Zinc finger protein castor homolog 1 (CASZ1) in Homo sapiens

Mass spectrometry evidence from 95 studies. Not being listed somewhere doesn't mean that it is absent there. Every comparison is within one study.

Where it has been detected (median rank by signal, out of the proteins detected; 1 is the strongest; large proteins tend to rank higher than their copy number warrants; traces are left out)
- D283 Med cells — no. 460 of 9600 (1 study)
- mammary xenograft tumor (Homo sapiens with Mus musculus) — no. 1200 of 8100 (1 study)
- prostate cancer organoids — no. 1100 of 7100 (1 study)
- neuroblastoma cells — no. 600 of 1600 (1 study)
- Merkel cell carcinoma xenograft tumor (Homo sapiens with Mus musculus) — no. 2100 of 11000 (1 study)
- WaGa cells (Homo sapiens with Merkel cell polyomavirus) — no. 1700 of 4200 (1 study)
- COR-L24 cells — no. 2500 of 8500 (1 study)
- organotypic epidermis — no. 2200 of 6700 (1 study)
- prostate tumor orthograft (Homo sapiens with Mus musculus) — no. 1600 of 3100 (1 study)
- PeTa cells — no. 1800 of 3700 (1 study)
- LS180 cells — no. 3200 of 11000 (1 study)
- VCaP cells — no. 2500 of 6300 (2 studies, 1900 to 3100)
- MDA-MB-468 cells — no. 2700 of 6700 (3 studies, 2400 to 4500)
- LNCaP AI cells — no. 2700 of 6700 (1 study)
- HD-MB03 cells — no. 2300 of 4300 (2 studies, 1400 to 3200)
- SK-BR-3 cells — no. 2700 of 5700 (2 studies, 2300 to 3100)
- 22Rv1 cells — no. 3200 of 6600 (2 studies, 2500 to 3900)
- stratum corneum — no. 2300 of 3500 (1 study)
- KYSE-270 cells — no. 3600 of 8300 (1 study)
- skin — no. 2300 of 3400 (1 study)
- BT-474 cells — no. 3600 of 7700 (2 studies, 1500 to 5800)
- iPSC-derived cardiomyocytes — no. 2900 of 4600 (2 studies, 1800 to 4000)
- T47D cells — no. 3300 of 5600 (1 study)
- SKOV3-IP1 cells — no. 3500 of 6300 (1 study)
- BT-20 cells — no. 4000 of 8100 (1 study)
- MCF10A cells — no. 3800 of 7200 (5 studies, 410 to 6500)
- SW620 cells — no. 4000 of 7900 (1 study)
- iPSC-derived cardioids — no. 3100 of 4600 (1 study)
- MCF7 cells — no. 4200 of 8100 (6 studies, 3700 to 5700)
- iPSC-derived neurons — no. 4100 of 7600 (2 studies, 3200 to 5100)
- prostate cancer cells — no. 4700 of 9600 (1 study)
- Flp-In T-REx 293 cells — no. 4400 of 8300 (1 study)
- SK-N-BE(2) cells — no. 3700 of 6000 (1 study)
- HT-29 cells — no. 4400 of 8000 (4 studies, 2100 to 6400)
- SW480 cells — no. 4500 of 8200 (2 studies, 3300 to 5700)
- cancer cell lines — no. 4300 of 7300 (1 study)
- MFM223 and MDA-MB-231 cells — no. 4200 of 6900 (1 study)
- induced neurons — no. 4200 of 6700 (2 studies, 4000 to 4400)
- SK-MEL-28 cells — no. 5300 of 11000 (1 study)
- N/TERT-1 keratinocytes — no. 4300 of 6900 (1 study)
- Mast97 cells — no. 4900 of 8700 (1 study)
- cardiac organoids — no. 4300 of 6600 (1 study)
- urothelial cells — no. 4600 of 7500 (1 study)
- PANC-1 cells — no. 4900 of 8500 (2 studies, 4400 to 5400)
- esophagus — no. 4200 of 6000 (1 study)
- HEK293 cells — no. 5100 of 8900 (4 studies, 3800 to 5800)
- LNCaP cells — no. 4800 of 7600 (2 studies, 4400 to 5300)
- urothelial cells (Homo sapiens with BK polyomavirus) — no. 4800 of 7500 (1 study)
- Huh7 cells — no. 5900 of 11000 (1 study)
- SW1463 cells — no. 5400 of 8600 (1 study)
- HaCaT cells — no. 5500 of 9000 (2 studies, 5000 to 6100)
- induced pluripotent stem cells — no. 5000 of 7100 (1 study)
- head and neck squamous cell carcinoma tumor — no. 5700 of 9200 (1 study)
- HCT116 cells — no. 5600 of 8500 (2 studies, 4200 to 6900)
- 1321N1 cells — no. 7000 of 11000 (1 study)
- NCI-H660 cells — no. 6600 of 9500 (1 study)

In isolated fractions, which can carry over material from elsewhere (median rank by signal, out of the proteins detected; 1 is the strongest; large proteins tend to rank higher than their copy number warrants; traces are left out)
- MDA-MB-231 cells, mitochondria — no. 420 of 2100 (1 study)

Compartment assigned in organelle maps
- nucleus — NCI-H727 cells, HEK293 cells, iNeurons
- nucleus, including nucleolus — HCC827 cells, MCF7 cells

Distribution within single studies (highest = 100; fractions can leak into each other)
- prostate cancer cell lines 100, breast cancer cell lines 59, stomach cancer cell lines 56, large intestine cancer cell lines 50, down to skin cancer cell lines 15
- SK-BR-3 cells 100, HCC1187 cells 99, HCC70 cells 89, LCC2 cells 69, down to BT-549 cells 39
- HCC1419 cells 100, MCF7 cells 49, SUM149PT cells 48, T47D cells 43, down to CAL-51 cells 19
- MDA-MB-453 cells 100, SUM185PE cells 60, MDA-MB-468 cells 52, HCC1599 cells 46, down to MDA-MB-231 cells 25
- HT-29 cells 100, induced pluripotent stem cells 38, RKO cells 34
- Kasumi-9 cells 100, DND-41 cells 99, HAL-01 cells 92, PF-382 cells 90, down to RPMI-8402 cells 19
- COR-L24 cells 100, KYSE-270 cells 50, TT cells 1, SU.86.86 cells 1
- MDA-MB-231 cells mitochondria 100, MCF-12F cells mitochondria 31, T47D cells mitochondria 16

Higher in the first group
- primary normal human bronchial epithelial cells (NHBE) grown in culture | DZNep vs vehicle, mock-infected | 1.8-fold (n=6)
- primary normal human bronchial epithelial cells (NHBE) grown in culture | DZNep vs vehicle, SARS-CoV infected | 1.7-fold (n=6)
- embryoid bodies differentiated from human hi12 iPSCs vs human hi12 induced pluripotent stem cells | embryoid bodies vs iPSCs | 5.7-fold (n=3)
- embryoid bodies differentiated from human H9 embryonic stem cells vs human H9 embryonic stem cells | embryoid body differentiation vs undifferentiated stem cells | 1.8-fold (n=3)
- human HT29 colorectal cancer cells | PHD2 and GSTP1 double knockout vs control | 1.7-fold (n=3)
- human HT-29 colorectal adenocarcinoma cells | 50 µM mitragynine (24 h) vs DMSO vehicle | 1.9-fold (n=5)
- H9 human embryonic stem cells differentiating into induced neurons by NGN2 induction | day 1 vs day 0 of neuronal differentiation | 2-fold (n=2)
- H9 human embryonic stem cells differentiating into induced neurons by NGN2 induction | day 2 vs day 0 of neuronal differentiation | 3.4-fold (n=2)
- H9 human embryonic stem cells differentiating into induced neurons by NGN2 induction | day 4 vs day 0 of neuronal differentiation | 2.8-fold (n=2)
- H9 human embryonic stem cells differentiating into induced neurons by NGN2 induction | day 6 vs day 0 of neuronal differentiation | 5.7-fold (n=2); this study has 3 more such comparisons
- human iPSC-derived cells carrying doxycycline-inducible NGN2, cultured feeder-free | day 7 of neuronal induction vs undifferentiated iPSCs | 6-fold (n=3)
- human iPSC-derived cells carrying doxycycline-inducible NGN2, cultured feeder-free | day 14 of neuronal induction vs undifferentiated iPSCs | 4.3-fold (n=3)
- human iPSC-derived cardiomyocytes | day 60 vs day 5 of maturation, wild type | quantified only in WT day 60 flat (n=3)
- human iPSC-derived cardiomyocytes | day 60 vs day 5 of maturation, cTnC D65A mutant | quantified only in D65A day 60 flat (n=3)
- immortalized human KM155C25 skeletal muscle satellite cells | differentiation day 2 (48 h) vs proliferating myoblasts (day -1) | 1.9-fold (n=3)
- immortalized human KM155C25 skeletal muscle satellite cells | differentiation day 3 (72 h) vs proliferating myoblasts (day -1) | 3-fold (n=3)
- immortalized human KM155C25 skeletal muscle satellite cells | differentiation day 4 (96 h) vs proliferating myoblasts (day -1) | 3.1-fold (n=3)
- early-stage non-small cell lung cancer tumours | squamous cell carcinoma vs adenocarcinoma | 1.4-fold (n=32)
- early-stage non-small cell lung cancer tumours | large cell neuroendocrine carcinoma vs adenocarcinoma | 2.1-fold (n=10)

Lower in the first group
- human 22Rv1 prostate cancer cells | PeS-9 (4 µM, 48 h) vs DMSO vehicle | 2.4-fold (n=3)
- human 22Rv1 prostate cancer cells vs human RWPE-1 benign prostate epithelial cells | 22Rv1 prostate cancer cells vs benign RWPE-1 cells, both in MEM | quantified only in RWPE-1 MEM (n=3)
- human HEK293 cells | COX6B1 knockout vs wild type | 1.6-fold (n=3)
- human HEK293 cells | ATP5F1B knockout vs wild type | 1.5-fold (n=3)
- human HEK293 cells | SDHA knockout vs control | 1.7-fold (n=3)
- human HEK293T cells | chronic heat stress 39 °C for 4 days vs 37 °C, Hsp90α knockout | 1.6-fold (n=3)
- human HEK293T cells | miR-34a vs negative control siRNA | 1.4-fold (n=5)
- human Hep3B hepatoma cells with endogenous PNPLA3 (HiBiT-tagged) | PNPLA3-I148M vs wild-type PNPLA3 | 1.8-fold (n=8)
- human iPSC-derived (KOLF2.1J) neurons differentiated for 21 days | H1N1 (MOI 5, 48 h) vs mock infection | 1.5-fold (n=3)
- human JMSU1 bladder cancer cells | erdafitinib-resistant vs parental | 1.7-fold (n=3)
- human LNCaP prostate cancer cells vs human RWPE-1 benign prostate epithelial cells | LNCaP prostate cancer cells vs benign RWPE-1 cells, both in MEM | 1.8-fold (n=3)
- human MCF10A cells | TGF-β1 (10 days) vs untreated | 1.6-fold (n=2)
- human MCF7 breast cancer cells | STARD7 shRNA knockdown vs control shRNA | 1.7-fold (n=3)
- human PC3 prostate cancer cells vs human RWPE-1 benign prostate epithelial cells | PC3 prostate cancer cells vs benign RWPE-1 cells, both in MEM | 2.8-fold (n=3)
- human SKBR3 cells | 10-fold excess cysteine vs complete medium (24 h) | 1.6-fold (n=3)
- human SW620 colorectal adenocarcinoma cells vs human SW480 colorectal adenocarcinoma cells | SW620 vs SW480 cells | 1.5-fold (n=3)
- human WERI-RB1 retinoblastoma cells | etoposide-resistant WERI-ETOR vs parental WERI-RB1 | 3.5-fold (n=5)

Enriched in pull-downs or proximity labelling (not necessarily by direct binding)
- RIME pull-downs from human 42D enzalutamide-resistant prostate cancer cells | ARNTL pull-down vs IgG, enzalutamide-resistant 42D cells | 3.7-fold (n=4)
- streptavidin BioID pull-downs from human HEK293 T-REx Flp-In cells | BirA*-CAPAM pull-down vs BirA* alone | quantified only in CAPAM bait (n=3)
- streptavidin BioID pull-downs from human HEK293 T-REx Flp-In cells | BirA*-CAPAM pull-down vs NLS-BirA* | 2.3-fold (n=3)
- BioID streptavidin pull-downs from human HEK293T cells | TRMT112-BirA* pull-down vs BirA* alone | quantified only in TRMT112 WT (n=5)
- BioID streptavidin pull-downs from human HEK293T cells | TRMT112-BirA* pull-down vs eGFP-BirA* | quantified only in TRMT112 WT (n=5)
- streptavidin pull-downs of biotinylated proteins from human HEK293T cells expressing miniTurbo fusions | MAFG miniTurbo pull-down (DMSO) vs NLS-miniTurbo control | quantified only in MAFG DMSO (n=2)
- streptavidin pull-downs of BioID fusions from human LNCaP cells | FOXA1-BioID vs GFP-BioID | 8.9-fold (n=3)
- RIME chromatin pull-downs from human VCaP cells | SUMO2/3 pull-down vs IgG control pull-down, vehicle-treated | quantified only in SUMO DMSO vehicle (n=3)
- RIME chromatin pull-downs from human VCaP cells | AR pull-down vs normal rabbit serum control pull-down, both with DHT for 2 h | quantified only in AR DMSO DHT (n=3)

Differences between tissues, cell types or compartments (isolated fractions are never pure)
- Homo sapiens | HT-29 cells vs iPSCs | 2.7-fold higher (n=3)

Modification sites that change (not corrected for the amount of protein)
- S1142 phosphorylation (Q86V15): human DLD-1 cells | 10% serum (10 min) vs untreated | 1.6-fold higher (n=4)
- S1142 phosphorylation (Q86V15): human MIA PaCa-2 cells | 10% serum (10 min) vs untreated | 2-fold higher (n=4)
- S1410 phosphorylation (Q86V15): human PANC-1 pancreatic carcinoma cells | vvDD-IL2 vaccinia virus infection vs mock | 2.5-fold lower (n=4)
- S160 phosphorylation (Q86V15): human PANC-1 pancreatic carcinoma cells | vvDD-IL2 vaccinia virus infection vs mock | 4.3-fold higher (n=4)
- S1758 phosphorylation (Q86V15): human OVCAR5 ovarian cancer cells | cisplatin for 24 h vs untreated, V5 control cells | 1.6-fold lower (n=4)
- S1758 phosphorylation (Q86V15): human OVCAR5 ovarian cancer cells | cisplatin for 24 h vs untreated, V5-CT45 cells | 1.8-fold lower (n=4)
- S356 phosphorylation (Q86V15): human SW-480 colorectal adenocarcinoma cells | LB-100 (4 µM, 12 h) vs untreated | 1.7-fold higher (n=4)
- S57 phosphorylation (Q86V15): human NCI-H358 lung cancer cells | MRTX1257 (72 h) vs DMSO | 1.6-fold higher (n=4)
- S57 phosphorylation (Q86V15): human SW837 colorectal cancer cells | MRTX1257 (24 h) vs DMSO | 1.5-fold higher (n=4)
- S874 phosphorylation (Q86V15): human PANC-1 pancreatic carcinoma cells | vvDD-IL2 vaccinia virus infection vs mock | 1.5-fold lower (n=4)
- S874 phosphorylation (Q86V15): human RPE1 epithelial cells | DYRK1B-SFB overexpression (doxycycline, 36 h) vs DYRK1B control line | 1.4-fold lower (n=2)
- S895 phosphorylation (Q86V15): human HaCaT cells | 10% serum (10 min) vs untreated | 6.7-fold higher (n=4)
- S970 phosphorylation (Q86V15): human HaCaT cells | 10% serum (10 min) vs untreated | 3.8-fold lower (n=4)
- S987 phosphorylation (Q86V15): human HaCaT cells | 10% serum (10 min) vs untreated | 2.9-fold higher (n=4)